Cyfip1 – Cytoplasmic FMR1-interacting protein, Rattus norvegicus [D4A8H8]

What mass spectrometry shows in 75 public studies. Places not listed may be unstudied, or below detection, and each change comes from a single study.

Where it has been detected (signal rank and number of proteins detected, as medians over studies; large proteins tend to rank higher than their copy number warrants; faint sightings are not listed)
- nucleus accumbens | #470 of 5900 (2 studies, 430 to 520)
- oligodendrocyte precursor cells | #370 of 3400 (1 study)
- cerebral cortex | #540 of 3900 (1 study)
- medial prefrontal cortex | #580 of 4500 (1 study)
- lung | #780 of 7600 (2 studies, 600 to 960)
- biotube graft | #360 of 1600 (1 study)
- cardiomyocyte-neuron co-culture | #460 of 2500 (1 study)
- neocortex | #590 of 3300 (1 study)
- astrocytes | #650 of 3700 (1 study)
- cardiac fibroblasts | #590 of 2800 (1 study)
- NR8383 cells | #860 of 6000 (1 study)
- Sertoli cells | #740 of 4400 (1 study)
- cerebellum molecular layer | #910 of 5100 (1 study)
- heart primordium | #1100 of 7200 (1 study)
- hippocampus | #850 of 4400 (9 studies, middle half 640 to 1200)
- neurointermediate lobe of pituitary | #1100 of 7400 (2 studies, 300 to 1900)
- glomerulus | #1000 of 6200 (1 study)
- prostate | #830 of 3900 (1 study)
- medial amygdala | #910 of 4500 (1 study)
- brain | #880 of 3600 (4 studies, 440 to 1300)
- cerebellar white matter | #1100 of 4900 (1 study)
- primitive heart tube | #1300 of 7100 (1 study)
- cardiomyocytes | #970 of 4000 (3 studies, 790 to 2400)
- right atrium | #1200 of 5700 (1 study)
- cortical neurons | #910 of 3300 (2 studies, 420 to 1400)
- left atrium | #1200 of 5600 (1 study)
- RCS cells | #1000 of 3400 (1 study)
- left ventricle | #1400 of 5400 (1 study)
- kidney | #1600 of 7300 (3 studies, 1500 to 1700)
- right ventricle | #1400 of 5300 (1 study)
- trigeminal ganglion | #1400 of 4800 (1 study)
- INS-1 cells | #1400 of 5000 (1 study)
- spinal cord | #1700 of 6700 (2 studies, 940 to 2400)
- frontal cortex | #1600 of 5800 (2 studies, 710 to 2600)
- colon | #930 of 1800 (1 study)
- cultured neuronal cells | #1900 of 6300 (1 study)
- kidney tubules | #1900 of 5900 (1 study)
- R28 cells | #1600 of 4200 (1 study)
- heart | #1800 of 4500 (6 studies, 960 to 2200)
- atrial cardiomyocytes | #1800 of 4400 (1 study)
- submandibular gland | #1800 of 4700 (1 study)
- ovary | #1400 of 2400 (1 study)
- liver | #1900 of 3900 (6 studies, 920 to 2100)
- thymus | #2000 of 3800 (1 study)
- INS-1E cells | #3200 of 10000 (1 study)
- skeletal muscle | #1900 of 3400 (1 study)
- heart left ventricle | #1900 of 3300 (4 studies, 520 to 2100)
- bone marrow mesenchymal stromal cells | #3000 of 7300 (1 study)
- spermatocytes | #2300 of 4300 (1 study)
- PC12 cells | #2200 of 3700 (2 studies, 2200 to 2300)
- testis | #2900 of 5600 (1 study)

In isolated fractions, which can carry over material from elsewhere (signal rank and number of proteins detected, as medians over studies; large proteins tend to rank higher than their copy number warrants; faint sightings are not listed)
- hippocampus, synaptoneurosomes | #390 of 3800 (1 study)
- frontal cortex, synaptosomes | #710 of 6700 (1 study)
- L6 myoblasts, membranes | #730 of 6200 (1 study)
- brain, synaptic vesicles | #460 of 2300 (2 studies, 250 to 670)
- INS-1E cells, cytoplasm | #1700 of 6800 (1 study)

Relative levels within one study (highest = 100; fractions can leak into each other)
- lung 100, kidney 54, skeletal muscle 33, testis 22
- microvascular fragment spheroids 100, angiotumoroids 89, tumor cell spheroids 50
- fractions of INS-1E cells: cytoplasm 100, whole 37, membranes 23, nucleus 13

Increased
- angiotumoroid (tumor cells plus microvascular fragments) vs tumor cell spheroid [angiotumoroids of primary rat breast tumor cells co-cultured with adipose-derived microvascular fragments in low-attachment culture vs spheroids of primary rat breast tumor cells grown in low-attachment culture]: 1.7x (n=4)
- Tbx18 transduction vs GFP transduction [neonatal rat ventricular myocytes in culture]: 1.4x (n=5)

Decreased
- 3 days of differentiation vs undifferentiated myoblasts [membrane-enriched fraction of rat L6 myoblast cell line differentiated into myotubes]: 1.5x (n=3)
- 7-day myotubes vs undifferentiated myoblasts [membrane-enriched fraction of rat L6 myoblast cell line differentiated into myotubes]: 2x (n=3)

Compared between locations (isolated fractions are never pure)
- cytoplasm vs total lysate [Rattus norvegicus INS-1E cells]: 2x higher (n=3)
- membrane fraction vs total lysate [Rattus norvegicus INS-1E cells]: 1.9x lower (n=3)
- nucleus vs total lysate [Rattus norvegicus INS-1E cells]: 3x lower (n=3)
- tubules vs glomeruli, after ex vivo perifusion [Rattus norvegicus]: 2.6x lower (n=3)
- lung vs kidney [Rattus norvegicus]: 1.7x higher (n=4)
- testis vs kidney [Rattus norvegicus]: 2.4x lower (n=4)